**Homo sapiens COX5A, Cytochrome c oxidase subunit 5A, mitochondrial (entries 1 to 281 of 1126)**

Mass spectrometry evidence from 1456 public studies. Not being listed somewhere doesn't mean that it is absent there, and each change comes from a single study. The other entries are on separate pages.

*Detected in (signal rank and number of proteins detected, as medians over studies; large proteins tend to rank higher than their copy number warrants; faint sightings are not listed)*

• bile duct  rank 14 of 4600 (1 study)
• VL-17A cells  rank 27 of 6100 (1 study)
• motor cortex  rank 22 of 3000 (1 study)
• interventricular septum  rank 31 of 5400 (1 study)
• myocardium  rank 24 of 2800 (1 study)
• jejunal enterocytes  rank 45 of 6200 (1 study)
• Purkinje cells  rank 39 of 3400 (1 study)
• right ventricle myocardium  rank 43 of 2600 (1 study)
• colon goblet cells  rank 72 of 6800 (1 study)
• left ventricle myocardium  rank 55 of 2700 (3 studies, 15 to 65)
• KCNR cells  rank 100 of 8700 (1 study)
• Mast97 cells  rank 110 of 8700 (1 study)
• MAST109 cells  rank 110 of 8700 (1 study)
• sensorimotor cortex  rank 71 of 3200 (1 study)
• transplanted colon organoids  rank 87 of 4700 (1 study)
• rectal cancer  rank 82 of 4000 (1 study)
• intestine  rank 65 of 2400 (2 studies, 60 to 70)
• left atrium  rank 98 of 5300 (1 study)
• left ventricle  rank 110 of 5000 (5 studies, 41 to 360)
• type 1 skeletal muscle fibers  rank 69 of 1900 (1 study)
• middle temporal gyrus  rank 94 of 3200 (1 study)
• QBI-293 cells  rank 140 of 7000 (1 study)
• amygdala  rank 70 of 1700 (1 study)
• jejunal mucosa  rank 140 of 6400 (1 study)
• stem cell-derived islets  rank 120 of 4700 (1 study)
• Merkel cell carcinoma xenograft tumor (Homo sapiens with Mus musculus)  rank 210 of 11000 (1 study)
• type 2 skeletal muscle fibers  rank 90 of 1900 (1 study)
• pheochromocytoma cells  rank 130 of 3600 (1 study)
• BeWo b30 cells  rank 140 of 4000 (1 study)
• adrenal medulla  rank 110 of 2400 (1 study)
• OV231 cells  rank 210 of 7200 (1 study)
• skeletal muscle fibers  rank 120 of 2200 (7 studies, 54 to 210)
• skin tumor  rank 200 of 6500 (1 study)
• right atrial appendage  rank 160 of 3900 (1 study)
• SU-DIPGXIII cells  rank 130 of 2600 (1 study)
• HepaRG cells  rank 120 of 2200 (3 studies, 44 to 260)
• vertebra  rank 200 of 5700 (1 study)
• jejunal enteroids  rank 220 of 6700 (1 study)
• leukemic stem/progenitor cells  rank 250 of 7800 (1 study)
• bone marrow mesenchymal progenitor cells  rank 170 of 3500 (1 study)
• entorhinal cortex  rank 210 of 4800 (1 study)
• perirhinal cortex  rank 210 of 4900 (1 study)
• EBC-1 cells  rank 210 of 5000 (2 studies, 200 to 230)
• SK-MEL-239 cells  rank 210 of 4700 (1 study)
• AMO-1 cells  rank 190 of 3900 (2 studies, 69 to 310)
• CA1 region of hippocampus  rank 220 of 5300 (1 study)
• vertebra bone marrow  rank 230 of 5400 (1 study)
• PEO1 cells  rank 240 of 6300 (1 study)
• HEL cells  rank 230 of 5500 (1 study)
• skull  rank 200 of 4200 (2 studies, 180 to 230)
• terminal ileum  rank 120 of 1500 (1 study)
• induced hepatocytes  rank 240 of 5900 (1 study)
• Huh7 xenograft tumor (Homo sapiens with Mus musculus)  rank 210 of 4400 (1 study)
• heart left ventricle  rank 180 of 3100 (5 studies, 56 to 760)
• heart  rank 160 of 2400 (6 studies, 90 to 240)
• cardiac organoids  rank 240 of 5200 (2 studies, 190 to 300)
• SK-N-BE(2)-C cells  rank 230 of 4700 (1 study)
• medulloblastoma tumor  rank 310 of 8300 (1 study)
• mobilized peripheral blood CD34+ cells  rank 320 of 8300 (1 study)
• pelvis  rank 260 of 5400 (1 study)
• circulating osteoprogenitor cells  rank 180 of 2900 (1 study)
• pancreatic ductal adenocarcinoma xenograft (Homo sapiens with Mus musculus)  rank 180 of 2800 (1 study)
• muscle-tendon tissue  rank 200 of 3000 (1 study)
• teratoma  rank 210 of 3400 (1 study)
• ascending colon  rank 170 of 2300 (1 study)
• exocrine pancreas  rank 280 of 5800 (2 studies, 210 to 340)
• occipital cortex  rank 220 of 3800 (1 study)
• HK-2 cells  rank 250 of 4600 (2 studies, 87 to 420)
• SK-BR-3 cells  rank 280 of 5600 (3 studies, 230 to 3200)
• OVCAR-3 cells  rank 320 of 7300 (3 studies, 86 to 370)
• brainstem organoids  rank 210 of 3000 (1 study)
• proximal colon  rank 160 of 1600 (1 study)
• OPM-2 cells  rank 360 of 8100 (1 study)
• colon  rank 260 of 4300 (9 studies, middle half 180 to 520)
• amniotic fluid cells  rank 210 of 2700 (1 study)
• cerebral cortex  rank 270 of 4600 (6 studies, 95 to 620)
• HSC-6 cells  rank 230 of 3200 (1 study)
• substantia nigra  rank 230 of 3200 (4 studies, 100 to 470)
• distal colon  rank 160 of 1600 (1 study)
• LP-1 cells  rank 380 of 8100 (1 study)
• PeTa cells  rank 250 of 3700 (1 study)
• cardiac microtissue  rank 240 of 3300 (1 study)
• iPSC-derived cardiomyocytes  rank 330 of 6000 (7 studies, 180 to 1700)
• soleus muscle  rank 290 of 4700 (2 studies, 55 to 530)
• valve interstitial cells  rank 370 of 7600 (1 study)
• right atrium  rank 310 of 5200 (2 studies, 98 to 530)
• brain  rank 290 of 4500 (4 studies, 82 to 1500)
• lung adenocarcinoma cells  rank 370 of 7100 (2 studies, 130 to 600)
• low-grade serous ovarian carcinoma cell lines  rank 330 of 5500 (1 study)
• small intestine epithelium  rank 130 of 890 (1 study)
• AML cells  rank 350 of 6000 (3 studies, 120 to 3900)
• duodenum  rank 170 of 1300 (2 studies, 140 to 200)
• sperm  rank 230 of 2600 (9 studies, middle half 120 to 490)
• lung airway cells  rank 180 of 1500 (1 study)
• H460 cells  rank 320 of 4800 (2 studies, 220 to 410)
• hippocampus  rank 300 of 4100 (4 studies, 130 to 400)
• medulloblastoma  rank 410 of 7700 (2 studies, 300 to 520)
• H1944 cells  rank 240 of 2700 (1 study)
• SCC-25 cells  rank 270 of 3300 (1 study)
• H1975 cells  rank 260 of 3000 (1 study)
• memory T cells  rank 360 of 5500 (1 study)
• SW1463 cells  rank 450 of 8600 (1 study)
• CuFi-5 cells  rank 290 of 3700 (1 study)
• organotypic epidermis  rank 400 of 6700 (1 study)
• HEK293 Flp-In cells  rank 450 of 8400 (1 study)
• pelvis bone marrow  rank 360 of 5500 (1 study)
• pancreatic islets  rank 340 of 4700 (3 studies, 250 to 720)
• glioblastoma primary cells  rank 280 of 3200 (1 study)
• KMS-34 cells  rank 340 of 4700 (1 study)
• placental villi  rank 290 of 3200 (1 study)
• MOLM-13 cells  rank 350 of 4800 (4 studies, 260 to 460)
• THP-1 cells (Homo sapiens with Semliki Forest virus)  rank 360 of 4900 (1 study)
• skeletal muscle  rank 240 of 2100 (17 studies, middle half 160 to 370)
• H1299 cells  rank 440 of 7300 (3 studies, 350 to 890)
• thyroid gland  rank 330 of 4000 (3 studies, 140 to 1400)
• endothelial colony forming cells  rank 480 of 8300 (1 study)
• induced neurons  rank 400 of 5900 (5 studies, 140 to 770)
• liver spheroids  rank 320 of 3700 (2 studies, 290 to 350)
• bone marrow leukemic blasts  rank 250 of 2200 (1 study)
• MD55A3 cells  rank 460 of 7700 (1 study)
• HGEK-16 gingival keratinocytes (Homo sapiens with Aggregatibacter actinomycetemcomitans)  rank 310 of 3300 (1 study)
• placental villi (Homo sapiens with Zika virus)  rank 300 of 3200 (1 study)
• HEK293T cells (Homo sapiens with Severe acute respiratory syndrome coronavirus 2)  rank 390 of 5200 (1 study)
• IMR-32 cells  rank 300 of 3200 (1 study)
• prostate cancer cells  rank 360 of 4500 (4 studies, 220 to 680)
• CHME3 cells  rank 330 of 3800 (1 study)
• adrenal gland  rank 430 of 6300 (3 studies, 310 to 2000)
• HepAD38 cells  rank 360 of 4400 (1 study)
• kidney  rank 280 of 2700 (10 studies, middle half 240 to 620)
• skin dermal-epidermal junction  rank 160 of 920 (1 study)
• differentiated neural progenitor cells  rank 420 of 5900 (1 study)
• NT2 cells  rank 430 of 6100 (2 studies, 260 to 600)
• A2780 cells  rank 430 of 6100 (4 studies, 220 to 710)
• lung alveoli  rank 230 of 1700 (1 study)
• MV4-11 cells  rank 440 of 6300 (6 studies, 210 to 590)
• OCI-AML5 cells  rank 420 of 5900 (1 study)
• HGEK-16 gingival keratinocytes (Homo sapiens with Aggregatibacter aphrophilus)  rank 320 of 3300 (1 study)
• gastric cancer cell lines  rank 480 of 7500 (1 study)
• PL-21 cells  rank 420 of 5700 (1 study)
• naive T cells  rank 410 of 5400 (1 study)
• colorectal tumor  rank 360 of 4000 (5 studies, 210 to 3500)
• hepatocyte-like cells  rank 320 of 3300 (1 study)
• colorectal adenoma  rank 410 of 5200 (2 studies, 100 to 720)
• adipose-derived stem cells  rank 310 of 3100 (1 study)
• peripheral blood leukocytes  rank 360 of 4100 (1 study)
• peripheral blood AML blasts  rank 420 of 5500 (1 study)
• parietal cortex  rank 350 of 3700 (1 study)
• neural retina  rank 160 of 810 (1 study)
• umbilical cord blood  rank 270 of 2200 (1 study)
• RPMI-8226 cells  rank 410 of 4900 (3 studies, 91 to 850)
• NCI-H23 cells  rank 440 of 5400 (2 studies, 220 to 660)
• HGEK-16 gingival keratinocytes (Homo sapiens with Aggregatibacter aphrophilus with Aggregatibacter actinomycetemcomitans)  rank 340 of 3300 (1 study)
• OMM2.5 cells  rank 350 of 3400 (1 study)
• iPSC-derived cardiac cells  rank 500 of 6800 (1 study)
• HGEK-16 gingival keratinocytes  rank 340 of 3100 (1 study)
• liver metastasis  rank 510 of 7000 (1 study)
• HEK293A cells  rank 400 of 4400 (1 study)
• HT-29 cells  rank 530 of 7500 (5 studies, 510 to 680)
• esophageal epithelium  rank 310 of 2500 (1 study)
• iPSC-derived dopaminergic neurons  rank 580 of 8800 (1 study)
• tonsil  rank 440 of 5000 (1 study)
• OCI-AML2 cells  rank 450 of 5200 (2 studies, 420 to 490)
• OV81.2 cells  rank 530 of 7200 (1 study)
• peripheral blood leukemia cells  rank 470 of 5600 (3 studies, 430 to 640)
• RD cells  rank 550 of 7700 (2 studies, 400 to 710)
• epidermis of skin equivalent  rank 380 of 3700 (1 study)
• thymus  rank 350 of 3100 (1 study)
• monocyte-derived macrophages  rank 420 of 4300 (9 studies, middle half 240 to 520)
• RH36 cells  rank 420 of 4300 (1 study)
• gingiva  rank 240 of 1400 (1 study)
• intestinal epithelial cell monolayers  rank 480 of 5500 (1 study)
• SK-N-BE(2) cells  rank 520 of 6600 (2 studies, 510 to 540)
• alveolar type 2 epithelial cells  rank 330 of 2600 (1 study)
• CD4+CCR6+ T cells  rank 460 of 5000 (1 study)
• DKFZ-BT66 cells  rank 500 of 5700 (1 study)
• acute myeloid leukemia cells  rank 430 of 4300 (1 study)
• BT40 cells  rank 450 of 4600 (1 study)
• SIG-M5 cells  rank 510 of 5800 (1 study)
• MCF7 cells  rank 430 of 4200 (32 studies, middle half 340 to 780)
• A549-ACE2 cells (Homo sapiens with Severe acute respiratory syndrome coronavirus 2)  rank 490 of 5400 (2 studies, 470 to 510)
• breast cell lines  rank 320 of 2300 (1 study)
• A549-ACE2 cells  rank 490 of 5400 (2 studies, 460 to 530)
• 2-cell embryo  rank 520 of 6100 (1 study)
• KG-1 cells  rank 520 of 6000 (1 study)
• HMy2.C1R cells  rank 590 of 7700 (1 study)
• Calu-3 cells  rank 580 of 7400 (2 studies, 440 to 730)
• bone marrow  rank 420 of 3800 (2 studies, 100 to 740)
• pluripotent stem cells  rank 510 of 5600 (1 study)
• iPSC-derived podocytes  rank 400 of 3400 (1 study)
• HSMM-C3 cells  rank 440 of 4100 (1 study)
• germinal vesicle oocytes  rank 540 of 6000 (1 study)
• MNT-1 cells  rank 520 of 5800 (2 studies, 210 to 840)
• HFF-1 cells (Homo sapiens with Human betaherpesvirus 5)  rank 490 of 5100 (1 study)
• skull bone marrow  rank 460 of 4300 (1 study)
• LNCaP cells  rank 540 of 6000 (7 studies, 340 to 1400)
• diffuse intrinsic pontine glioma cells  rank 360 of 2600 (1 study)
• NB4 cells  rank 490 of 4900 (2 studies, 390 to 590)
• temporal cortex  rank 480 of 4800 (2 studies, 160 to 800)
• hepatic stellate cells  rank 560 of 6400 (1 study)
• A549-ACE2 cells (Homo sapiens with Severe acute respiratory syndrome-related coronavirus)  rank 530 of 5700 (1 study)
• hepatocytes  rank 420 of 3500 (7 studies, 90 to 1500)
• left atrial appendage  rank 330 of 2200 (1 study)
• KG-1a cells  rank 540 of 6000 (1 study)
• SK-MEL-2 cells  rank 570 of 6600 (1 study)
• RMG-1 cells  rank 360 of 2500 (1 study)
• skin organoid epidermis  rank 590 of 7100 (1 study)
• DKFZ-BT40 cells  rank 540 of 5600 (1 study)
• EOL-1 cells  rank 550 of 5900 (1 study)
• CD8+ T cells  rank 370 of 2600 (3 studies, 280 to 600)
• thyroid  rank 320 of 2000 (2 studies, 310 to 340)
• THP-1 cells  rank 480 of 4400 (18 studies, middle half 390 to 760)
• ReN-derived astrocytes  rank 350 of 2300 (1 study)
• retina  rank 460 of 4100 (2 studies, 160 to 770)
• esophagus  rank 490 of 4600 (4 studies, 230 to 1100)
• HUVEC-CS cells  rank 560 of 5900 (1 study)
• iPSC-derived cardiomyocyte differentiation culture  rank 480 of 4400 (1 study)
• gingival fibroblasts (Homo sapiens with Human alphaherpesvirus 1)  rank 520 of 5200 (1 study)
• Ramos cells  rank 490 of 4500 (5 studies, 400 to 740)
• high-grade glioma  rank 430 of 3500 (2 studies, 150 to 710)
• kidney tubulointerstitium  rank 610 of 6800 (1 study)
• temporal lobe  rank 450 of 3800 (1 study)
• HEK293T cells  rank 530 of 5100 (42 studies, middle half 360 to 880)
• granulosa cells  rank 470 of 4000 (4 studies, 260 to 660)
• iPSC-derived midbrain progenitor cells  rank 610 of 6700 (1 study)
• hepatocyte spheroids  rank 420 of 3200 (3 studies, 360 to 650)
• Huh-7 Lunet cells  rank 390 of 2700 (1 study)
• THP-1 cells (Homo sapiens with Mycobacterium marinum)  rank 410 of 3100 (1 study)
• proximal tubular epithelial cells  rank 600 of 6400 (1 study)
• H4 neuroglioma cells  rank 440 of 3500 (1 study)
• hippocampal graft (Homo sapiens with Mus musculus)  rank 660 of 7600 (1 study)
• differentiated SH-SY5Y cells  rank 280 of 1300 (1 study)
• CD34+ bone marrow cells  rank 480 of 4100 (1 study)
• ML-2 cells  rank 580 of 5800 (1 study)
• NBL-S cells  rank 470 of 3900 (1 study)
• N/TERT-1 keratinocytes  rank 630 of 6900 (1 study)
• HD-MB03 cells  rank 500 of 4300 (2 studies, 350 to 660)
• honeycomb cyst airway  rank 450 of 3500 (1 study)
• RPE1 cells  rank 420 of 3000 (3 studies, 290 to 1300)
• ovarian tumor  rank 660 of 7300 (3 studies, 450 to 1500)
• pancreatic neuroendocrine neoplasm  rank 640 of 7000 (1 study)
• iPSC-derived midbrain dopaminergic neurons  rank 630 of 6800 (2 studies, 580 to 690)
• U-87 MG cells  rank 660 of 7400 (3 studies, 280 to 880)
• A549 cells  rank 610 of 6200 (29 studies, middle half 380 to 1400)
• CD4+ T cells  rank 400 of 2700 (5 studies, 83 to 800)
• kidney tubules  rank 550 of 5000 (1 study)
• occipital artery  rank 510 of 4200 (1 study)
• colon mucosa  rank 480 of 3700 (4 studies, 190 to 650)
• MO3.13 cells  rank 350 of 2000 (3 studies, 140 to 1200)
• kidney endothelial cells  rank 740 of 8500 (1 study)
• cancer cell lines  rank 670 of 6900 (2 studies, 480 to 850)
• HEK293 cells  rank 600 of 5700 (46 studies, middle half 360 to 790)
• colon submucosa/wall  rank 440 of 3000 (1 study)
• monocyte-derived dendritic cells  rank 370 of 2100 (1 study)
• BE(2)-C cells  rank 600 of 5400 (2 studies, 350 to 840)
• white matter  rank 360 of 2000 (6 studies, 210 to 790)
• thrombus  rank 390 of 2300 (1 study)
• RC-K8 cells  rank 720 of 7800 (1 study)
• HSB-2 cells  rank 470 of 3300 (1 study)
• Panc 10.05 cells  rank 600 of 5500 (1 study)
• regulatory T cells  rank 450 of 3100 (1 study)
• lung endothelial cells  rank 750 of 8500 (1 study)
• IMR-90 cells  rank 710 of 7500 (1 study)
• CD34+ hematopoietic stem/progenitor cells  rank 680 of 7000 (1 study)
• brown adipocytes  rank 450 of 3100 (1 study)
• MDA-MB-436 cells  rank 330 of 1600 (1 study)
• SH-SY5Y cells  rank 700 of 7300 (12 studies, middle half 550 to 930)
• H9 embryonic stem cells  rank 550 of 4600 (1 study)
• U1 cells (Homo sapiens with Human immunodeficiency virus 1)  rank 660 of 6400 (1 study)
• pericytes (Homo sapiens with Human immunodeficiency virus 1 with Severe acute respiratory syndrome coronavirus 2)  rank 660 of 6500 (1 study)
• induced pluripotent stem cells  rank 670 of 6700 (19 studies, middle half 530 to 1000)
• A431 cells  rank 650 of 6200 (4 studies, 550 to 1200)
• intestinal organoid monolayers (Homo sapiens with microbial community)  rank 660 of 6300 (1 study)
• PLB-985 cells  rank 640 of 5900 (1 study)
• B-ALL cells  rank 350 of 1800 (1 study)
• H4 cells  rank 600 of 5100 (1 study)
• Flp-In 293 cells  rank 730 of 7700 (1 study)
• bone marrow reticulocytes  rank 350 of 1700 (1 study)
• SF188 cells  rank 440 of 2800 (1 study)
• ChiPS4 cells  rank 520 of 3900 (1 study)
• lung tumor  rank 580 of 4700 (5 studies, 240 to 2100)
• HEL92.1.7 cells  rank 640 of 5800 (1 study)